Title: Proteome of Maribacter forsetii DSM 18668 grown on casamino acids alone (1 to 265 of 2121)

Maribacter forsetii is a marine flavobacterium that is usually found attached to particles and algae. Here it was grown in a marine medium where a small amount of casamino acids was the only carbon source, which limits growth. Whole-cell protein extracts were analysed by label-free LC-MS/MS with spectral counting.

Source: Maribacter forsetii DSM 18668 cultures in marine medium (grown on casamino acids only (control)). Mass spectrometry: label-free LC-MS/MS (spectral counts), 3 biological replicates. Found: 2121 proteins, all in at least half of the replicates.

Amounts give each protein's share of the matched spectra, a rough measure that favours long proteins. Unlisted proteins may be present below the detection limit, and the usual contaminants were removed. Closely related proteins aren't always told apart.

WP_036155947.1 (elongation factor Tu): 9200 ppm; WP_245233014.1 (TonB-dependent receptor): 7700 ppm; WP_036156423.1 (TonB-dependent receptor): 7400 ppm; WP_036157496.1 (OmpA family protein): 7200 ppm; WP_036155932.1 (DNA-directed RNA polymerase subunit beta'): 6800 ppm; WP_036155934.1 (DNA-directed RNA polymerase subunit beta): 6400 ppm; WP_036152129.1 (elongation factor G): 6200 ppm; WP_036156784.1 (chaperonin GroEL): 6000 ppm; WP_036152125.1 (SusC/RagA family TonB-linked outer membrane protein): 5700 ppm; WP_036157210.1 (F0F1 ATP synthase subunit beta): 5600 ppm; WP_036155742.1 (30S ribosomal protein S1): 5200 ppm; WP_036152173.1 (DNA-directed RNA polymerase subunit alpha): 4900 ppm; WP_036157263.1 (TonB-dependent receptor): 4700 ppm; WP_036153614.1 (molecular chaperone DnaK): 4700 ppm; WP_027066835.1 (HU family DNA-binding protein): 4600 ppm; WP_051941953.1 (TonB-dependent receptor): 4300 ppm; WP_036154957.1 (NADP-dependent isocitrate dehydrogenase): 3800 ppm; WP_036151833.1 (30S ribosomal protein S2): 3700 ppm; WP_036156936.1 (SusC/RagA family TonB-linked outer membrane protein): 3700 ppm; WP_036156091.1 (M1 family metallopeptidase): 3500 ppm; WP_036156421.1 (RagB/SusD family nutrient uptake outer membrane protein): 3500 ppm; WP_036155372.1 (transketolase): 3200 ppm.
WP_036151880.1 (TAT-variant-translocated molybdopterin oxidoreductase): 3200 ppm; WP_036156833.1 (tetratricopeptide repeat protein): 3200 ppm; WP_036157213.1 (TonB-dependent receptor): 3200 ppm; WP_036156157.1 (polyribonucleotide nucleotidyltransferase): 3100 ppm; WP_036153088.1 (aconitate hydratase): 3100 ppm; WP_036157290.1 (NADP-specific glutamate dehydrogenase): 3000 ppm; WP_036153032.1 (preprotein translocase subunit SecA): 3000 ppm; WP_036150869.1 (catalase/peroxidase HPI): 3000 ppm; WP_036153480.1 (RagB/SusD family nutrient uptake outer membrane protein): 3000 ppm; WP_036151832.1 (translation elongation factor Ts): 3000 ppm; WP_036152884.1 (ADP-forming succinate--CoA ligase subunit beta): 2900 ppm; WP_036152515.1 (asparagine synthase B): 2800 ppm; WP_036158300.1 (carboxypeptidase regulatory-like domain-containing protein): 2800 ppm; WP_036155888.1 (molecular chaperone HtpG): 2700 ppm; WP_036151008.1 (F0F1 ATP synthase subunit alpha): 2700 ppm; WP_036157050.1 (phosphoenolpyruvate carboxykinase (ATP)): 2700 ppm; WP_036153083.1 (bifunctional aconitate hydratase 2/2-methylisocitrate dehydratase): 2600 ppm; WP_036152123.1 (SusD/RagB family nutrient-binding outer membrane lipoprotein): 2500 ppm; WP_036154207.1 (succinate--CoA ligase subunit alpha): 2500 ppm; WP_036157355.1 (aldehyde dehydrogenase family protein): 2500 ppm; WP_036151878.1 (translation initiation factor IF-2): 2300 ppm; WP_036152000.1 (trigger factor): 2300 ppm.
WP_036152532.1 (protein translocase subunit SecDF): 2300 ppm; WP_036156761.1 (gliding motility protein GldM): 2300 ppm; WP_036152171.1 (30S ribosomal protein S4): 2300 ppm; WP_036157781.1 (phosphopyruvate hydratase): 2300 ppm; WP_036156828.1 (SurA N-terminal domain-containing protein): 2200 ppm; WP_036155941.1 (50S ribosomal protein L1): 2100 ppm; WP_036152134.1 (50S ribosomal protein L4): 2100 ppm; WP_036155662.1 (ATP-dependent Clp protease ATP-binding subunit): 2100 ppm; WP_036153949.1 (OmpA family protein): 2100 ppm; WP_036154952.1 (glyceraldehyde-3-phosphate dehydrogenase): 2100 ppm; WP_036155071.1 (carbamoyl-phosphate synthase large subunit): 2000 ppm; WP_036155117.1 (3-hydroxyacyl-CoA dehydrogenase/enoyl-CoA hydratase family protein): 2000 ppm; WP_036155110.1 (phosphoribosylformylglycinamidine synthase): 2000 ppm; WP_036150891.1 (phosphoglycerate kinase): 2000 ppm; WP_036153564.1 (methylmalonyl-CoA mutase family protein): 2000 ppm; WP_036156135.1 (Na(+)-translocating NADH-quinone reductase subunit A): 2000 ppm; WP_036156155.1 (class II fructose-bisphosphate aldolase): 2000 ppm; WP_036153558.1 (tyrosine-protein kinase family protein): 1900 ppm; WP_036152395.1 (translational GTPase TypA): 1900 ppm; WP_036152528.1 (malate dehydrogenase): 1900 ppm; WP_036153550.1 (nucleotide sugar dehydrogenase): 1900 ppm; WP_036153046.1 (pyruvate carboxylase): 1900 ppm.
WP_036155092.1 (phospho-sugar mutase): 1900 ppm; WP_036151264.1 (Gfo/Idh/MocA family oxidoreductase): 1900 ppm; WP_036152871.1 (IMP dehydrogenase): 1900 ppm; WP_036157462.1 (pyruvate kinase): 1800 ppm; WP_036155661.1 (DNA gyrase subunit A): 1800 ppm; WP_036152566.1 (transcription termination factor Rho): 1800 ppm; WP_036154425.1 (hypothetical protein): 1800 ppm; WP_036151807.1 (MotA/TolQ/ExbB proton channel family protein): 1800 ppm; WP_036156769.1 (type I DNA topoisomerase): 1800 ppm; WP_036150607.1 (acetyl-CoA carboxylase biotin carboxylase subunit): 1800 ppm; WP_036156141.1 (L-glutamate gamma-semialdehyde dehydrogenase): 1800 ppm; WP_036157215.1 (glutamine--fructose-6-phosphate transaminase (isomerizing)): 1800 ppm; WP_036156283.1 (HEPN domain-containing protein): 1800 ppm; WP_036151797.1 (2-oxoglutarate dehydrogenase E1 component): 1800 ppm; WP_036152156.1 (50S ribosomal protein L6): 1800 ppm; WP_036155659.1 (tetratricopeptide repeat protein): 1800 ppm; WP_036153494.1 (type I glyceraldehyde-3-phosphate dehydrogenase): 1800 ppm; WP_036156285.1 (GTP-binding protein): 1800 ppm; WP_036152482.1 (tetratricopeptide repeat protein): 1800 ppm; WP_036151799.1 (2-oxoglutarate dehydrogenase complex dihydrolipoyllysine-residue succinyltransferase): 1800 ppm; WP_036153403.1 (amidohydrolase family protein): 1700 ppm; WP_036151256.1 (GMC family oxidoreductase): 1700 ppm.
WP_036151877.1 (transcription termination factor NusA): 1700 ppm; WP_036155179.1 (hypothetical protein): 1700 ppm; WP_027064831.1 (30S ribosomal protein S7): 1700 ppm; WP_036154108.1 (PIG-L family deacetylase): 1700 ppm; WP_036152057.1 (M13 family metallopeptidase): 1700 ppm; WP_036153600.1 (DNA polymerase III subunit beta): 1700 ppm; WP_036154856.1 (ATP-dependent chaperone ClpB): 1700 ppm; WP_036152213.1 (signal recognition particle protein): 1700 ppm; WP_036153366.1 (adenylosuccinate synthase): 1700 ppm; WP_036154887.1 (SDR family oxidoreductase): 1600 ppm; WP_036152187.1 (citrate synthase): 1600 ppm; WP_036157283.1 (isoleucine--tRNA ligase): 1600 ppm; WP_036154850.1 (serine hydroxymethyltransferase): 1600 ppm; WP_036155757.1 (dihydrolipoyl dehydrogenase): 1600 ppm; WP_036153851.1 (dihydrolipoyl dehydrogenase): 1600 ppm; WP_007094989.1 (30S ribosomal protein S10): 1600 ppm; WP_036156247.1 (tRNA preQ1(34) S-adenosylmethionine ribosyltransferase-isomerase QueA): 1600 ppm; WP_036156519.1 (TerD family protein): 1600 ppm; WP_036155874.1 (dihydrolipoamide acetyltransferase family protein): 1600 ppm; WP_036153632.1 (DUF2853 family protein): 1600 ppm; WP_036151849.1 (DNA polymerase I): 1600 ppm; WP_036157147.1 (50S ribosomal protein L21): 1500 ppm.
WP_036156374.1 (pyruvate dehydrogenase complex dihydrolipoamide acetyltransferase): 1500 ppm; WP_036157056.1 (saccharopine dehydrogenase NADP-binding domain-containing protein): 1500 ppm; WP_036151573.1 (50S ribosomal protein L25/general stress protein Ctc): 1500 ppm; WP_036156822.1 (S9 family peptidase): 1500 ppm; WP_036155370.1 (fructose-6-phosphate aldolase): 1500 ppm; WP_036152159.1 (30S ribosomal protein S5): 1500 ppm; WP_036152143.1 (30S ribosomal protein S3): 1500 ppm; WP_036152150.1 (50S ribosomal protein L5): 1500 ppm; WP_036155345.1 (glycoside hydrolase family 2 TIM barrel-domain containing protein): 1500 ppm; WP_036155061.1 (NADP-dependent phosphogluconate dehydrogenase): 1500 ppm; WP_036156464.1 (alanine--tRNA ligase): 1500 ppm; WP_036152522.1 (DNA topoisomerase (ATP-hydrolyzing) subunit B): 1500 ppm; WP_036157239.1 (glycine--tRNA ligase): 1500 ppm; WP_036156403.1 (acyl-CoA dehydrogenase): 1500 ppm; WP_036156124.1 (NADH:ubiquinone reductase (Na(+)-transporting) subunit F): 1500 ppm; WP_036152548.1 (aldehyde dehydrogenase): 1500 ppm; WP_036151907.1 (NADP-dependent malic enzyme): 1400 ppm; WP_036155008.1 (DEAD/DEAH box helicase): 1400 ppm; WP_036153292.1 (threonine--tRNA ligase): 1400 ppm; WP_036153676.1 (class II fumarate hydratase): 1400 ppm; WP_036153960.1 (alpha-ketoacid dehydrogenase subunit alpha/beta): 1400 ppm; WP_245232991.1 (TonB-dependent receptor): 1400 ppm.
WP_036153667.1 (energy-dependent translational throttle protein EttA): 1400 ppm; WP_036155287.1 (S9 family peptidase): 1400 ppm; WP_036156667.1 (4-hydroxyphenylpyruvate dioxygenase): 1400 ppm; WP_036151134.1 (DUF3078 domain-containing protein): 1400 ppm; WP_036156376.1 (pyruvate dehydrogenase (acetyl-transferring) E1 component subunit alpha): 1400 ppm; WP_036151093.1 (fumarate reductase/succinate dehydrogenase flavoprotein subunit): 1400 ppm; WP_036156011.1 (ATP-dependent zinc metalloprotease FtsH): 1400 ppm; WP_036156050.1 (zinc ribbon domain protein): 1400 ppm; WP_036155830.1 (glutamine-hydrolyzing GMP synthase): 1400 ppm; WP_036153710.1 (aminotransferase class I/II-fold pyridoxal phosphate-dependent enzyme): 1400 ppm; WP_036153909.1 (ketol-acid reductoisomerase): 1400 ppm; WP_036155549.1 (ribonucleoside-diphosphate reductase subunit alpha): 1400 ppm; WP_036155774.1 (amidohydrolase): 1400 ppm; WP_036157754.1 (aminomethyl-transferring glycine dehydrogenase): 1400 ppm; WP_084684683.1 (ThuA domain-containing protein): 1400 ppm; WP_245232989.1 (Gfo/Idh/MocA family oxidoreductase): 1400 ppm; WP_036158305.1 (phosphoglycerate dehydrogenase): 1400 ppm; WP_036156794.1 (bifunctional phosphoribosylaminoimidazolecarboxamide formyltransferase/IMP cyclohydrolase): 1400 ppm; WP_036153316.1 (ornithine--oxo-acid transaminase): 1300 ppm; WP_036154824.1 (phenylalanine--tRNA ligase subunit beta): 1300 ppm; WP_036151675.1 (acyl-CoA dehydrogenase family protein): 1300 ppm; WP_036157133.1 (adenosylhomocysteinase): 1300 ppm.
WP_036156332.1 (pyruvate dehydrogenase complex E1 component subunit beta): 1300 ppm; WP_036156445.1 (zinc-dependent metalloprotease): 1300 ppm; WP_036153449.1 (ParB/RepB/Spo0J family partition protein): 1300 ppm; WP_036156148.1 (pyridoxal phosphate-dependent aminotransferase): 1300 ppm; WP_036151823.1 (asparagine--tRNA ligase): 1300 ppm; WP_036157265.1 (glucose-6-phosphate isomerase): 1300 ppm; WP_036155828.1 (LysM peptidoglycan-binding domain-containing protein): 1300 ppm; WP_036154315.1 (hypothetical protein): 1300 ppm; WP_036154157.1 (3-phosphoserine/phosphohydroxythreonine transaminase): 1300 ppm; WP_036155984.1 (phosphoenolpyruvate carboxylase): 1300 ppm; WP_036154102.1 (DUF2911 domain-containing protein): 1300 ppm; WP_157486484.1 (peptidylprolyl isomerase): 1300 ppm; WP_036157219.1 (glycogen/starch synthase): 1300 ppm; WP_036155119.1 (acetyl-CoA C-acyltransferase): 1300 ppm; WP_036150931.1 (lipopolysaccharide biosynthesis protein RfbH): 1300 ppm; WP_036156441.1 (lysine--tRNA ligase): 1300 ppm; WP_036156380.1 (gliding motility lipoprotein GldJ): 1300 ppm; WP_036155655.1 (acetyl-CoA C-acyltransferase): 1300 ppm; WP_036156368.1 (mannose-1-phosphate guanylyltransferase): 1200 ppm; WP_036158520.1 (endopeptidase La): 1200 ppm; WP_036152043.1 (M3 family metallopeptidase): 1200 ppm; WP_036152597.1 (triose-phosphate isomerase): 1200 ppm.
WP_036154089.1 (UDP-N-acetylglucosamine 1-carboxyvinyltransferase): 1200 ppm; WP_051941873.1 (sulfate adenylyltransferase subunit CysD): 1200 ppm; WP_036150973.1 (SusC/RagA family TonB-linked outer membrane protein): 1200 ppm; WP_245232997.1 (cell surface protein SprA): 1200 ppm; WP_036154956.1 (50S ribosomal protein L19): 1200 ppm; WP_036154776.1 (phosphoglucosamine mutase): 1200 ppm; WP_036155532.1 (molybdopterin-dependent oxidoreductase): 1200 ppm; WP_036153248.1 (OmpA family protein): 1200 ppm; WP_036152131.1 (50S ribosomal protein L3): 1200 ppm; WP_036155720.1 (polyphosphate kinase 1): 1200 ppm; WP_036156336.1 (electron transfer flavoprotein subunit alpha/FixB family protein): 1200 ppm; WP_036155114.1 (AMP-dependent synthetase/ligase): 1200 ppm; WP_036153665.1 (acyl-CoA carboxylase subunit beta): 1200 ppm; WP_036156115.1 (2,3-bisphosphoglycerate-independent phosphoglycerate mutase): 1200 ppm; WP_036150514.1 (universal stress protein): 1200 ppm; WP_036156256.1 (hypothetical protein): 1200 ppm; WP_036152163.1 (50S ribosomal protein L15): 1200 ppm; WP_036158312.1 (glucose-6-phosphate dehydrogenase): 1200 ppm; WP_036153707.1 (cysteine synthase family protein): 1200 ppm; WP_036156530.1 (PP2C family serine/threonine-protein phosphatase): 1200 ppm; WP_036151301.1 (aspartate--tRNA ligase): 1200 ppm; WP_036156632.1 (TonB-dependent receptor): 1200 ppm.
WP_027067300.1 (30S ribosomal protein S18): 1200 ppm; WP_036152786.1 (branched-chain amino acid aminotransferase): 1200 ppm; WP_036157483.1 (amidophosphoribosyltransferase): 1200 ppm; WP_036155123.1 (acyl-CoA dehydrogenase family protein): 1200 ppm; WP_036156517.1 (TerD family protein): 1100 ppm; WP_036152226.1 (DUF853 family protein): 1100 ppm; WP_036155025.1 (adenylosuccinate lyase): 1100 ppm; WP_036156637.1 (SDR family NAD(P)-dependent oxidoreductase): 1100 ppm; WP_036157070.1 (leucine--tRNA ligase): 1100 ppm; WP_036156173.1 (cell division protein FtsZ): 1100 ppm; WP_036150832.1 (ribonuclease R): 1100 ppm; WP_036156528.1 (TerY-C metal binding domain-containing protein): 1100 ppm; WP_036151576.1 (ribose-phosphate pyrophosphokinase): 1100 ppm; WP_036152814.1 (peroxiredoxin): 1100 ppm; WP_036152838.1 (DUF1573 domain-containing protein): 1100 ppm; WP_036151063.1 (recombinase RecA): 1100 ppm; WP_036152014.1 (POTRA domain-containing protein): 1100 ppm; WP_036152175.1 (50S ribosomal protein L17): 1100 ppm; WP_036150953.1 (phosphoribosylamine--glycine ligase): 1100 ppm; WP_036150505.1 (hypothetical protein): 1100 ppm; WP_027067244.1 (response regulator transcription factor): 1100 ppm; WP_036154213.1 (prohibitin family protein): 1100 ppm.
WP_036157311.1 (cytochrome c): 1100 ppm; WP_036156163.1 (glycosyl hydrolase): 1100 ppm; WP_036150935.1 (GDP-mannose 4,6-dehydratase): 1100 ppm; WP_036156765.1 (gliding motility lipoprotein GldK): 1100 ppm; WP_036155674.1 (glycine cleavage system aminomethyltransferase GcvT): 1100 ppm; WP_036156262.1 (bifunctional 3-deoxy-7-phosphoheptulonate synthase/chorismate mutase type II): 1100 ppm; WP_036153229.1 (Glu/Leu/Phe/Val dehydrogenase): 1100 ppm; WP_036153740.1 (nicotinate-nucleotide adenylyltransferase): 1000 ppm; WP_036151254.1 (gluconate 2-dehydrogenase subunit 3 family protein): 1000 ppm; WP_036151812.1 (biopolymer transporter ExbD): 1000 ppm; WP_036153341.1 (ribonuclease Y): 1000 ppm; WP_036155339.1 (thioredoxin-disulfide reductase): 1000 ppm; WP_036157390.1 (MoxR family ATPase): 1000 ppm; WP_036154978.1 (50S ribosomal protein L9): 1000 ppm; WP_245233010.1 (ATP-dependent DNA helicase RecQ): 1000 ppm; WP_036153913.1 (NADP-dependent glyceraldehyde-3-phosphate dehydrogenase): 1000 ppm; WP_036150929.1 (glucose-1-phosphate cytidylyltransferase): 1000 ppm; WP_036151996.1 (ATP-dependent Clp protease ATP-binding subunit ClpX): 1000 ppm; WP_036151815.1 (biopolymer transporter ExbD): 1000 ppm; WP_036153943.1 (amidohydrolase): 1000 ppm; WP_036153605.1 (PhoH family protein): 1000 ppm; WP_036154309.1 (NAD(P)-dependent oxidoreductase): 990 ppm.
WP_051941863.1 (PAS domain S-box protein): 990 ppm; WP_036155943.1 (transcription termination/antitermination protein NusG): 990 ppm; WP_036157493.1 (glycine C-acetyltransferase): 990 ppm; WP_036151120.1 (Fe-S cluster assembly ATPase SufC): 980 ppm; WP_084684620.1 (polysulfide reductase NrfD): 980 ppm; WP_036155939.1 (50S ribosomal protein L10): 970 ppm; WP_036152141.1 (50S ribosomal protein L22): 970 ppm; WP_262493310.1 (acetate--CoA ligase): 970 ppm; WP_036151561.1 (serine--tRNA ligase): 960 ppm; WP_036155840.1 (M14 family metallopeptidase): 960 ppm; WP_036150764.1 (M14 family metallopeptidase): 960 ppm; WP_051941664.1 (CDP-glucose 4,6-dehydratase): 960 ppm; WP_084684735.1 (sialidase family protein): 960 ppm; WP_036155550.1 (ribonucleotide-diphosphate reductase subunit beta): 950 ppm; WP_036151107.1 (aminopeptidase P family protein): 940 ppm; WP_036150805.1 (M1 family metallopeptidase): 940 ppm; WP_036151791.1 (amidohydrolase family protein): 940 ppm; WP_036157145.1 (50S ribosomal protein L27): 930 ppm; WP_036151989.1 (AsmA-like C-terminal region-containing protein): 930 ppm; WP_036151229.1 (BrxA/BrxB family bacilliredoxin): 930 ppm; WP_036151475.1 (methionine--tRNA ligase): 930 ppm; WP_036151010.1 (ATP synthase F1 subunit gamma): 920 ppm.
WP_036154831.1 (ABC-F family ATP-binding cassette domain-containing protein): 920 ppm.

The most abundant proteins include elongation factors Tu and G, RNA polymerase subunits, GroEL and DnaK, as expected for a growing bacterium. Several TonB-dependent receptors and SusC/SusD-type outer-membrane transporters also rank high, reflecting the nutrient-uptake systems typical of Bacteroidetes. These carbon-limited cultures were harvested at a lower optical density than cultures given added sugar.